# stx12 Syntaxin 12 in Danio rerio

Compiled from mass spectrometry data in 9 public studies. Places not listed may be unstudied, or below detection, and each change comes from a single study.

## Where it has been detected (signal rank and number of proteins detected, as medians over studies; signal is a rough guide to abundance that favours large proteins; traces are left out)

  sperm  #880 of 4700 (1 study)
  larval trunk  #1100 of 5700 (1 study)
  embryo  #1100 of 3800 (1 study)
  atrium  #1300 of 5300 (1 study)
  ventricle  #1500 of 5000 (1 study)
  liver  #1600 of 5200 (1 study)
  PAC2 cells  #1900 of 6400 (1 study)
  larva  #900 of 1300 (1 study)
  endothelial cells  #1100 of 2000 (1 study)
  eye  #1800 of 2700 (1 study)